# Kdelr3 (ER lumen protein-retaining receptor 3), Mus musculus

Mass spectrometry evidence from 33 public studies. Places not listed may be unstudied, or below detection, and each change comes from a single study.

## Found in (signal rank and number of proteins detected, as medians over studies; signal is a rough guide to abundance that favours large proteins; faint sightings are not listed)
- urine; rank 850 of 2000 (1 study)
- lymph node fibroblastic reticular cells; rank 1000 of 2800 (1 study)
- calvarial osteoblasts; rank 1900 of 4800 (1 study)
- pancreas; rank 3000 of 7400 (2 studies, 2500 to 3600)
- C2C12 myotubes; rank 2700 of 5400 (2 studies, 1900 to 3600)
- embryonic fibroblasts; rank 3200 of 6900 (9 studies, middle half 2800 to 4400)
- embryonic stem cells; rank 3400 of 7000 (2 studies, 2700 to 4200)
- fibroblasts; rank 3700 of 7900 (1 study)
- colon; rank 4400 of 8800 (3 studies, 690 to 6000)
- intestinal epithelial cells; rank 4400 of 7300 (1 study)
- lung; rank 5100 of 8800 (2 studies, 4200 to 6000)
- Hepa 1-6 cells; rank 4900 of 7800 (1 study)
- ovary; rank 5500 of 7900 (1 study)

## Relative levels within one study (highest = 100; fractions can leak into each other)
- fractions of 4T1 cells: motile vesicles 100, 2800 g pellet 34, blebbisomes 25, small extracellular vesicles 14, down to large extracellular vesicles 8

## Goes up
- Compound 27 Elovl1 inhibitor (7 days) vs vehicle — membrane fraction of bone marrow cells from INR leukemic mice co-cultured with bone marrow endothelial cells — 2.4x (n=3)
- bleomycin-induced fibrosis at day 28 vs healthy day 0 — lung tissue of mice — 3.2x (n=4)
- cerulein-induced acute pancreatitis vs sham — pancreas of mice — 1.7x (n=6)

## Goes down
- 4 weeks vs 1 week of age — kidney of C57BL/6J mice — quantified only in 1 week (n=10)
- 450 mOsm/l medium vs 350 mOsm/l control, both at 37 °C — quiescent primary lung fibroblasts from mice, grown to confluence in culture — 1.3x (n=2)
- day 3 vs day 1 after plating, wild-type Erk1 — NIH3T3 mouse fibroblast stable clones expressing human Erk1 — 1.8x (n=3)
- imiquimod with vehicle gel vs vehicle gel only — back skin of adult mice — 1.6x (n=6)

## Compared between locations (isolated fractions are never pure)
- MoVes vs small EVs — extracellular vesicles from mouse 4T1 breast cancer cells — 7.3x higher (n=3)
- MoVes vs large EVs — extracellular vesicles from mouse 4T1 breast cancer cells — 11x higher (n=3)